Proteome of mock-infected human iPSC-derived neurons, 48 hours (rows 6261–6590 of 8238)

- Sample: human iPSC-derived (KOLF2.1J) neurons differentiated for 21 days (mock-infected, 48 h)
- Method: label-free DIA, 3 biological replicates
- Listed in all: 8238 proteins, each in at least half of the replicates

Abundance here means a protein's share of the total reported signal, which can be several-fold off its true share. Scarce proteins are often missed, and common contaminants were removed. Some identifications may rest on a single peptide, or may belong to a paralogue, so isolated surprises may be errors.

rank	gene	protein_name	amount (ppm)	found_in
6261	FBXO4	F-box only protein 4	4.6	3/3
6262	SUPT20H	Transcription factor SPT20 homolog	4.6	3/3
6263	RAB31	Ras-related protein Rab-31	4.6	3/3
6264	TFB2M	Dimethyladenosine transferase 2, mitochondrial	4.6	3/3
6265	ZNF281	Zinc finger protein 281	4.6	3/3
6266	SPRED3	Sprouty-related, EVH1 domain-containing protein 3	4.6	3/3
6267	SLC25A44	Solute carrier family 25 member 44	4.6	3/3
6268	HNF1B/HNF1A/HMBOX1	Hepatocyte nuclear factor 1-beta	4.6	3/3
6269	PCDH17	Protocadherin-17	4.6	3/3
6270	COL4A5/COL4A1	Collagen alpha-5(IV) chain	4.6	3/3
6271	ASIC4	Acid-sensing ion channel 4	4.6	3/3
6272	NOP53	Ribosome biogenesis protein NOP53	4.6	3/3
6273	PPP1R37	Protein phosphatase 1 regulatory subunit 37	4.6	3/3
6274	HCN1	Potassium/sodium hyperpolarization-activated cyclic nucleotide-gated channel 1	4.6	3/3
6275	RNF121/RNF175	E3 ubiquitin ligase RNF121	4.6	3/3
6276	CRTC3	CREB-regulated transcription coactivator 3	4.6	3/3
6277	CCNE1	G1/S-specific cyclin-E1	4.6	3/3
6278	BNIP3L	BCL2/adenovirus E1B 19 kDa protein-interacting protein 3-like	4.6	3/3
6279	ZNF845/ZNF729/ZNF91/…	Zinc finger protein 845	4.6	3/3
6280	SLC26A6	Solute carrier family 26 member 6	4.6	3/3
6281	SMIM11	Small integral membrane protein 11	4.5	3/3
6282	FBXL17	F-box/LRR-repeat protein 17	4.5	3/3
6283	POU6F2	POU domain, class 6, transcription factor 2	4.5	3/3
6284	ABHD4	(Lyso)-N-acylphosphatidylethanolamine lipase	4.5	3/3
6285	THAP12	52 kDa repressor of the inhibitor of the protein kinase	4.5	3/3
6286	SLITRK4	SLIT and NTRK-like protein 4	4.5	3/3
6287	NOA1	Nitric oxide-associated protein 1	4.5	3/3
6288	CECR2	Chromatin remodeling regulator CECR2	4.5	3/3
6289	CHGB	Secretogranin-1	4.5	3/3
6290	ALKBH6	Probable RNA/DNA demethylase ALKBH6	4.5	3/3
6291	POU2F1	POU domain, class 2, transcription factor 1	4.5	3/3
6292	WAC	WW domain-containing adapter protein with coiled-coil	4.5	3/3
6293	ZMYND11	Zinc finger MYND domain-containing protein 11	4.5	3/3
6294	MAPKAP1	Target of rapamycin complex 2 subunit MAPKAP1	4.5	3/3
6295	TSPYL1	Testis-specific Y-encoded-like protein 1	4.5	3/3
6296	CPNE2	Copine-2	4.5	3/3
6297	DDX10	Probable ATP-dependent RNA helicase DDX10	4.5	3/3
6298	MIGA2	Mitoguardin 2	4.5	3/3
6299	F11R	Junctional adhesion molecule A	4.5	3/3
6300	CCNL1	Cyclin-L1	4.5	3/3
6301	PRIM1	DNA primase small subunit	4.5	2/3
6302	UBE2G2	Ubiquitin-conjugating enzyme E2 G2	4.5	3/3
6303	ZNF24	Zinc finger protein 24	4.5	3/3
6304	ABCC5	ATP-binding cassette sub-family C member 5	4.5	3/3
6305	FCSK	L-fucose kinase	4.5	3/3
6306	DNMBP	Dynamin-binding protein	4.5	3/3
6307	SYAP1	Synapse-associated protein 1	4.5	3/3
6308	EPS15	Epidermal growth factor receptor substrate 15	4.5	3/3
6309	NEK3	Serine/threonine-protein kinase Nek3	4.5	3/3
6310	PXMP2	Peroxisomal membrane protein 2	4.5	3/3
6311	MAP3K3	Mitogen-activated protein kinase kinase kinase 3	4.5	3/3
6312	SRSF8	Serine/arginine-rich splicing factor 8	4.5	3/3
6313	RGP1	RAB6A-GEF complex partner protein 2	4.5	3/3
6314	HYI	Putative hydroxypyruvate isomerase	4.4	3/3
6315	VMA22	Vacuolar ATPase assembly protein VMA22	4.4	3/3
6316	THSD7B	Thrombospondin type-1 domain-containing protein 7B	4.4	3/3
6317	SGSM1	Small G protein signaling modulator 1	4.4	3/3
6318	KMT5C	Histone-lysine N-methyltransferase KMT5C	4.4	2/3
6319	PKP4	Plakophilin-4	4.4	3/3
6320	RIMKLB	Beta-citrylglutamate synthase B	4.4	3/3
6321	PIGA	Phosphatidylinositol N-acetylglucosaminyltransferase subunit A	4.4	3/3
6322	BRINP1	BMP/retinoic acid-inducible neural-specific protein 1	4.4	3/3
6323	SETD7	Histone-lysine N-methyltransferase SETD7	4.4	3/3
6324	ZNF358	Zinc finger protein 358	4.4	3/3
6325	TRIM9	E3 ubiquitin-protein ligase TRIM9	4.4	3/3
6326	RBCK1	RanBP-type and C3HC4-type zinc finger-containing protein 1	4.4	3/3
6327	LINGO2	Leucine-rich repeat and immunoglobulin-like domain-containing nogo receptor-interacting protein 2	4.4	3/3
6328	NUDT8	Mitochondrial coenzyme A diphosphatase NUDT8	4.4	3/3
6329	VWA8	von Willebrand factor A domain-containing protein 8	4.4	3/3
6330	LSM10	U7 snRNA-associated Sm-like protein LSm10	4.4	3/3
6331	PRSS23	Serine protease 23	4.4	3/3
6332	DCAF11	DDB1- and CUL4-associated factor 11	4.4	3/3
6333	DDX51	ATP-dependent RNA helicase DDX51	4.4	3/3
6334	TMEM230	Transmembrane protein 230	4.4	3/3
6335	RUSC1	AP-4 complex accessory subunit RUSC1	4.4	3/3
6336	RAD9A	Cell cycle checkpoint control protein RAD9A	4.4	3/3
6337	SMG7	Nonsense-mediated mRNA decay factor SMG7	4.4	3/3
6338	ORC2	Origin recognition complex subunit 2	4.4	3/3
6339	SLC39A3	Zinc transporter ZIP3	4.4	3/3
6340	PAN2	PAN2-PAN3 deadenylation complex catalytic subunit PAN2	4.4	3/3
6341	CPEB3	Cytoplasmic polyadenylation element-binding protein 3	4.4	3/3
6342	SYK	Tyrosine-protein kinase SYK	4.4	3/3
6343	CLK1	Dual specificity protein kinase CLK1	4.4	3/3
6344	SOWAHC	Ankyrin repeat domain-containing protein SOWAHC	4.4	3/3
6345	RPS19BP1	Active regulator of SIRT1	4.4	2/3
6346	FADS3	Fatty acid desaturase 3	4.4	3/3
6347	COX6A1	Cytochrome c oxidase subunit 6A1, mitochondrial	4.4	3/3
6348	OTUD7B	OTU domain-containing protein 7B	4.4	3/3
6349	NCAPG	Condensin complex subunit 3	4.4	3/3
6350	ZCCHC8	Zinc finger CCHC domain-containing protein 8	4.4	3/3
6351	MTHFS	5-formyltetrahydrofolate cyclo-ligase	4.4	3/3
6352	MATCAP1	Microtubule-associated tyrosine carboxypeptidase 1	4.4	3/3
6353	GTF2H1	General transcription factor IIH subunit 1	4.3	3/3
6354	CCDC158	Coiled-coil domain-containing protein 158	4.3	2/3
6355	KHNYN	Protein KHNYN	4.3	3/3
6356	ULK2	Serine/threonine-protein kinase ULK2	4.3	3/3
6357	DGKI	Diacylglycerol kinase iota	4.3	3/3
6358	KCNN3	Small conductance calcium-activated potassium channel protein 3	4.3	3/3
6359	RNF149	E3 ubiquitin-protein ligase RNF149	4.3	3/3
6360	ELAC1	Zinc phosphodiesterase ELAC protein 1	4.3	3/3
6361	SDC3	Syndecan-3	4.3	3/3
6362	NFKBIE	NF-kappa-B inhibitor epsilon	4.3	3/3
6363	KCTD1	BTB/POZ domain-containing protein KCTD1	4.3	2/3
6364	ING4/ING5	Inhibitor of growth protein 4	4.3	3/3
6365	KLHDC2	Kelch domain-containing protein 2	4.3	3/3
6366	USP25	Ubiquitin carboxyl-terminal hydrolase 25	4.3	3/3
6367	CUTC	Copper homeostasis protein cutC homolog	4.3	3/3
6368	MTERF4	Transcription termination factor 4, mitochondrial	4.3	3/3
6369	FHOD3	FH1/FH2 domain-containing protein 3	4.3	3/3
6370	TTLL1	Polyglutamylase complex subunit TTLL1	4.3	3/3
6371	TACC1	Transforming acidic coiled-coil-containing protein 1	4.3	3/3
6372	MKRN1	E3 ubiquitin-protein ligase makorin-1	4.3	3/3
6373	CD99L2	CD99 antigen-like protein 2	4.3	3/3
6374	CCDC86	Coiled-coil domain-containing protein 86	4.3	3/3
6375	HUS1	Checkpoint protein HUS1	4.3	3/3
6376	PBXIP1	Pre-B-cell leukemia transcription factor-interacting protein 1	4.3	3/3
6377	R3HDM2	R3H domain-containing protein 2	4.3	3/3
6378	RALGDS	Ral guanine nucleotide dissociation stimulator	4.3	3/3
6379	EFNB1	Ephrin-B1	4.3	3/3
6380	USP27X	Ubiquitin carboxyl-terminal hydrolase 27	4.3	3/3
6381	TMEM161B	Transmembrane protein 161B	4.3	3/3
6382	ALG13	UDP-N-acetylglucosamine transferase subunit ALG13	4.3	3/3
6383	UBL7	Ubiquitin-like protein 7	4.3	3/3
6384	LPAR2	Lysophosphatidic acid receptor 2	4.3	3/3
6385	SPATA7	Spermatogenesis-associated protein 7	4.3	3/3
6386	SENP7	Sentrin-specific protease 7	4.3	3/3
6387	RADX	RPA-related protein RADX	4.3	3/3
6388	BTBD9	BTB/POZ domain-containing protein 9	4.3	3/3
6389	MTMR4	Phosphatidylinositol-3,5-bisphosphate 3-phosphatase MTMR4	4.3	3/3
6390	MAGEE1	Melanoma-associated antigen E1	4.3	3/3
6391	GOLGA1	Golgin subfamily A member 1	4.3	3/3
6392	ALKBH7	Alpha-ketoglutarate-dependent dioxygenase alkB homolog 7, mitochondrial	4.2	3/3
6393	L3MBTL3	Lethal(3)malignant brain tumor-like protein 3	4.2	3/3
6394	DNAJB14	DnaJ homolog subfamily B member 14	4.2	3/3
6395	WSB2	WD repeat and SOCS box-containing protein 2	4.2	3/3
6396	PRSS35	Inactive serine protease 35	4.2	3/3
6397	DHRSX	Polyprenol dehydrogenase	4.2	3/3
6398	NRG1	Pro-neuregulin-1, membrane-bound isoform	4.2	3/3
6399	TRPM4	Transient receptor potential cation channel subfamily M member 4	4.2	3/3
6400	TSPAN4	Tetraspanin-4	4.2	2/3
6401	VAMP4	Vesicle-associated membrane protein 4	4.2	3/3
6402	SLC11A2	Natural resistance-associated macrophage protein 2	4.2	2/3
6403	NRN1	Neuritin	4.2	3/3
6404	FBLIM1	Filamin-binding LIM protein 1	4.2	3/3
6405	EEF1AKMT2	EEF1A lysine methyltransferase 2	4.2	3/3
6406	NVL	Nuclear valosin-containing protein-like	4.2	3/3
6407	ADI1	Acireductone dioxygenase	4.2	3/3
6408	GAL3ST3	Galactose-3-O-sulfotransferase 3	4.2	3/3
6409	KCTD2	BTB/POZ domain-containing protein KCTD2	4.2	3/3
6410	TM2D1	TM2 domain-containing protein 1	4.2	3/3
6411	TDRD3	Tudor domain-containing protein 3	4.2	3/3
6412	DACH2	Dachshund homolog 2	4.2	3/3
6413	ARHGEF1	Rho guanine nucleotide exchange factor 1	4.2	3/3
6414	TBC1D20	TBC1 domain family member 20	4.2	3/3
6415	ASB1	Ankyrin repeat and SOCS box protein 1	4.2	3/3
6416	MARCHF6	E3 ubiquitin-protein ligase MARCHF6	4.2	3/3
6417	IQSEC3	IQ motif and SEC7 domain-containing protein 3	4.2	3/3
6418	FIGNL2	Fidgetin-like protein 2	4.2	3/3
6419	YAF2	YY1-associated factor 2	4.2	3/3
6420	TIMM8A	Mitochondrial import inner membrane translocase subunit Tim8 A	4.2	3/3
6421	KDM5A	Lysine-specific demethylase 5A	4.2	3/3
6422	CSRP2	Cysteine and glycine-rich protein 2	4.2	3/3
6423	AATF	Protein AATF	4.1	3/3
6424	CACNA1H	Voltage-dependent T-type calcium channel subunit alpha-1H	4.1	3/3
6425	CKAP2	Cytoskeleton-associated protein 2	4.1	3/3
6426	DUSP22	Dual specificity protein phosphatase 22	4.1	3/3
6427	RETREG1	Reticulophagy regulator 1	4.1	2/3
6428	CDH6	Cadherin-6	4.1	3/3
6429	MINAR1	Major intrinsically disordered Notch2-binding receptor 1	4.1	3/3
6430	HOMEZ	Homeobox and leucine zipper protein Homez	4.1	3/3
6431	BCLAF3	BCLAF1 and THRAP3 family member 3	4.1	3/3
6432	PKN2	Serine/threonine-protein kinase N2	4.1	3/3
6433	STOM	Stomatin	4.1	3/3
6434	TGS1	Trimethylguanosine synthase	4.1	3/3
6435	RGS7BP	Regulator of G-protein signaling 7-binding protein	4.1	3/3
6436	PNMA8A	Paraneoplastic antigen-like protein 8A	4.1	3/3
6437	ACAD10	Acyl-CoA dehydrogenase family member 10	4.1	3/3
6438	WBP4	WW domain-binding protein 4	4.1	3/3
6439	SUDS3	Sin3 histone deacetylase corepressor complex component SDS3	4.1	3/3
6440	ALPL	Alkaline phosphatase, tissue-nonspecific isozyme	4.1	3/3
6441	FAM13C	Protein FAM13C	4.1	3/3
6442	BORCS5	BLOC-1-related complex subunit 5	4.1	2/3
6443	PAQR4	Progestin and adipoQ receptor family member 4	4.1	3/3
6444	PPP1R14A	Protein phosphatase 1 regulatory subunit 14A	4.1	3/3
6445	PEX6	Peroxisomal ATPase PEX6	4.1	3/3
6446	MFSD5	Molybdate-anion transporter	4.1	3/3
6447	TCEAL4	Transcription elongation factor A protein-like 4	4.1	3/3
6448	FANCI	Fanconi anemia group I protein	4.1	3/3
6449	MTRF1L	Peptide chain release factor 1-like, mitochondrial	4.1	3/3
6450	WDHD1	WD repeat and HMG-box DNA-binding protein 1	4.1	3/3
6451	USB1	U6 snRNA phosphodiesterase 1	4.1	3/3
6452	SLC35F6	Solute carrier family 35 member F6	4.1	3/3
6453	MFSD6	Major facilitator superfamily domain-containing protein 6	4.1	3/3
6454	ATP6V1E2	V-type proton ATPase subunit E 2	4.1	3/3
6455	RAB11FIP5	Rab11 family-interacting protein 5	4.1	3/3
6456	BRPF1	Peregrin	4.1	3/3
6457	ZC3H12C	Probable ribonuclease ZC3H12C	4.1	3/3
6458	CCDC120	Coiled-coil domain-containing protein 120	4.1	3/3
6459	NRDE2	Nuclear exosome regulator NRDE2	4.1	3/3
6460	PIP5K1A	Phosphatidylinositol 4-phosphate 5-kinase type-1 alpha	4.1	3/3
6461	BMPR1A	Bone morphogenetic protein receptor type-1A	4.1	3/3
6462	ARL6IP6	ADP-ribosylation factor-like protein 6-interacting protein 6	4.1	3/3
6463	RAB40B/RAB40C	Ras-related protein Rab-40B	4.1	3/3
6464	WDR89	WD repeat-containing protein 89	4.1	3/3
6465	CROT	Peroxisomal carnitine O-octanoyltransferase	4.1	3/3
6466	CHST15	Carbohydrate sulfotransferase 15	4.1	3/3
6467	TP53BP2	Apoptosis-stimulating of p53 protein 2	4.1	3/3
6468	CST3	Cystatin-C	4	3/3
6469	KMT2D	Histone-lysine N-methyltransferase 2D	4	3/3
6470	NSUN6	tRNA (cytosine(72)-C(5))-methyltransferase NSUN6	4	3/3
6471	TTC38	Tetratricopeptide repeat protein 38	4	3/3
6472	ACTR5	Actin-related protein 5	4	3/3
6473	SLC43A2	Large neutral amino acids transporter small subunit 4	4	3/3
6474	RBFOX1	RNA binding protein fox-1 homolog 1	4	3/3
6475	AFTPH	Aftiphilin	4	3/3
6476	PRIM2	DNA primase large subunit	4	3/3
6477	ITFG2	KICSTOR complex protein ITFG2	4	3/3
6478	HSD11B1L	Hydroxysteroid 11-beta-dehydrogenase 1-like protein	4	3/3
6479	CEP152	Centrosomal protein of 152 kDa	4	3/3
6480	TMEM151A	Transmembrane protein 151A	4	3/3
6481	NDST1	Bifunctional heparan sulfate N-deacetylase/N-sulfotransferase 1	4	3/3
6482	TNK2	Activated CDC42 kinase 1	4	3/3
6483	ZNF791	Zinc finger protein 791	4	3/3
6484	INPP5E	Phosphatidylinositol polyphosphate 5-phosphatase type IV	4	3/3
6485	FRMPD4	FERM and PDZ domain-containing protein 4	4	3/3
6486	SLC39A14	Metal cation symporter ZIP14	4	3/3
6487	ABCA5	Cholesterol transporter ABCA5	4	3/3
6488	CHPF2	Chondroitin sulfate glucuronyltransferase	4	3/3
6489	FXN	Frataxin, mitochondrial	4	3/3
6490	KLHL13	Kelch-like protein 13	4	3/3
6491	CDK4	Cyclin-dependent kinase 4	4	3/3
6492	REPIN1	DNA-binding protein REPIN1	4	3/3
6493	CHAC2	Glutathione-specific gamma-glutamylcyclotransferase 2	4	3/3
6494	FAM13B	Protein FAM13B	4	3/3
6495	MICU2	Calcium uptake protein 2, mitochondrial	4	3/3
6496	SLC25A21	Mitochondrial 2-oxodicarboxylate carrier	4	3/3
6497	ABCB6	ATP-binding cassette sub-family B member 6	4	3/3
6498	TULP4	Tubby-related protein 4	4	3/3
6499	PARP16	Protein mono-ADP-ribosyltransferase PARP16	4	3/3
6500	UTP11	Probable U3 small nucleolar RNA-associated protein 11	4	3/3
6501	RASSF5	Ras association domain-containing protein 5	4	3/3
6502	ZDHHC9	Palmitoyltransferase ZDHHC9	4	3/3
6503	KCNB1	Potassium voltage-gated channel subfamily B member 1	4	3/3
6504	WDR59	GATOR2 complex protein WDR59	4	3/3
6505	ZFYVE26	Zinc finger FYVE domain-containing protein 26	3.9	3/3
6506	PCDHA4	Protocadherin alpha-4	3.9	3/3
6507	BTBD1/BTBD2	BTB/POZ domain-containing protein 1	3.9	3/3
6508	TBC1D1	TBC1 domain family member 1	3.9	3/3
6509	NTS	Neurotensin/neuromedin N	3.9	3/3
6510	GDF6	Growth/differentiation factor 6	3.9	3/3
6511	DUS1L	tRNA-dihydrouridine(16/17) synthase [NAD(P)(+)]-like	3.9	3/3
6512	NETO2	Neuropilin and tolloid-like protein 2	3.9	3/3
6513	ABCA2	ATP-binding cassette sub-family A member 2	3.9	3/3
6514	MTUS2	Microtubule-associated tumor suppressor candidate 2	3.9	3/3
6515	HYCC1	Hyccin	3.9	3/3
6516	TNKS	Poly [ADP-ribose] polymerase tankyrase-1	3.9	3/3
6517	CIC	Protein capicua homolog	3.9	3/3
6518	TPBG	Trophoblast glycoprotein	3.9	3/3
6519	PSEN1	Presenilin-1	3.9	3/3
6520	YEATS2	YEATS domain-containing protein 2	3.9	3/3
6521	PPP1R12B	Protein phosphatase 1 regulatory subunit 12B	3.9	3/3
6522	PHF3	PHD finger protein 3	3.9	3/3
6523	LRRC24	Leucine-rich repeat-containing protein 24	3.9	3/3
6524	HELLS	Lymphoid-specific helicase	3.9	3/3
6525	ZNF687	Zinc finger protein 687	3.9	3/3
6526	CBX4	E3 SUMO-protein ligase CBX4	3.9	3/3
6527	B4GALNT4	N-acetyl-beta-glucosaminyl-glycoprotein 4-beta-N-acetylgalactosaminyltransferase 1	3.9	3/3
6528	FNIP1/FNIP2	Folliculin-interacting protein 1	3.9	3/3
6529	TBC1D16	TBC1 domain family member 16	3.9	3/3
6530	SHANK3	SH3 and multiple ankyrin repeat domains protein 3	3.9	3/3
6531	FAM118A	Protein FAM118A	3.9	3/3
6532	FTSJ1	tRNA (cytidine(32)/guanosine(34)-2'-O)-methyltransferase	3.9	3/3
6533	VPS54	Vacuolar protein sorting-associated protein 54	3.9	3/3
6534	PLPP1	Phospholipid phosphatase 1	3.9	3/3
6535	ZDHHC6	Palmitoyltransferase ZDHHC6	3.9	3/3
6536	HOOK1	Protein Hook homolog 1	3.9	3/3
6537	SLC4A10	Sodium-driven chloride bicarbonate exchanger	3.9	3/3
6538	KNDC1	Kinase non-catalytic C-lobe domain-containing protein 1	3.9	3/3
6539	MRPL30	Large ribosomal subunit protein uL30m	3.9	3/3
6540	SLC4A3	Anion exchange protein 3	3.9	3/3
6541	PMS2	Mismatch repair endonuclease PMS2	3.9	3/3
6542	DENND6B	Protein DENND6B	3.9	3/3
6543	ZNFX1	NFX1-type zinc finger-containing protein 1	3.9	3/3
6544	POLI	DNA polymerase iota	3.9	3/3
6545	USP20	Ubiquitin carboxyl-terminal hydrolase 20	3.9	3/3
6546	PMS1	PMS1 protein homolog 1	3.9	3/3
6547	UBE2E3	Ubiquitin-conjugating enzyme E2 E3	3.9	3/3
6548	CHST10	Carbohydrate sulfotransferase 10	3.9	3/3
6549	PTPDC1	Protein tyrosine phosphatase domain-containing protein 1	3.9	3/3
6550	MYH11	Myosin-11	3.9	3/3
6551	TSC22D4	TSC22 domain family protein 4	3.9	3/3
6552	ANGEL2	Protein angel homolog 2	3.9	3/3
6553	PGPEP1	Pyroglutamyl-peptidase 1	3.9	3/3
6554	SIK2	Serine/threonine-protein kinase SIK2	3.9	3/3
6555	GSE1	Genetic suppressor element 1	3.8	3/3
6556	NXT1/NXT2	NTF2-related export protein 1	3.8	2/3
6557	B3GLCT	Beta-1,3-glucosyltransferase	3.8	3/3
6558	RP9	Retinitis pigmentosa 9 protein	3.8	3/3
6559	RPF1	Ribosome production factor 1	3.8	3/3
6560	ZNF800	Zinc finger protein 800	3.8	3/3
6561	SMYD2	N-lysine methyltransferase SMYD2	3.8	3/3
6562	FGFR1/FGFR3/FGFR4/…	Fibroblast growth factor receptor 1	3.8	3/3
6563	MAD2L1BP	MAD2L1-binding protein	3.8	3/3
6564	BBS2	BBSome complex member BBS2	3.8	3/3
6565	SYT4	Synaptotagmin-4	3.8	3/3
6566	TMEM131	Transmembrane protein 131	3.8	3/3
6567	NLRX1	NLR family member X1	3.8	3/3
6568	EBF2	Transcription factor COE2	3.8	3/3
6569	GPAM	Glycerol-3-phosphate acyltransferase 1, mitochondrial	3.8	3/3
6570	HOMER2	Homer protein homolog 2	3.8	3/3
6571	TOMM7	Mitochondrial import receptor subunit TOM7 homolog	3.8	3/3
6572	MGAT4B	Alpha-1,3-mannosyl-glycoprotein 4-beta-N-acetylglucosaminyltransferase B	3.8	3/3
6573	IFT81	Intraflagellar transport protein 81 homolog	3.8	3/3
6574	RNF13	E3 ubiquitin-protein ligase RNF13	3.8	3/3
6575	RHOG	Rho-related GTP-binding protein RhoG	3.8	3/3
6576	MED6	Mediator of RNA polymerase II transcription subunit 6	3.8	3/3
6577	SLC29A2	Equilibrative nucleoside transporter 2	3.8	3/3
6578	SLFN5	Schlafen family member 5	3.8	3/3
6579	CSDC2	Cold shock domain-containing protein C2	3.8	3/3
6580	RCCD1	RCC1 domain-containing protein 1	3.8	3/3
6581	OBI1	ORC ubiquitin ligase 1	3.8	3/3
6582	GARRE1	Granule associated Rac and RHOG effector protein 1	3.8	3/3
6583	DHX34	Probable ATP-dependent RNA helicase DHX34	3.8	3/3
6584	ECHDC3	Enoyl-CoA hydratase domain-containing protein 3, mitochondrial	3.8	3/3
6585	TGOLN2	Trans-Golgi network integral membrane protein 2	3.8	3/3
6586	KIAA1549L	UPF0606 protein KIAA1549L	3.7	3/3
6587	RNF146	E3 ubiquitin-protein ligase RNF146	3.7	3/3
6588	RAD17	Cell cycle checkpoint protein RAD17	3.7	3/3
6589	IFFO2/IFFO1	Intermediate filament family orphan 2	3.7	3/3
6590	VPS72	Vacuolar protein sorting-associated protein 72 homolog	3.7	3/3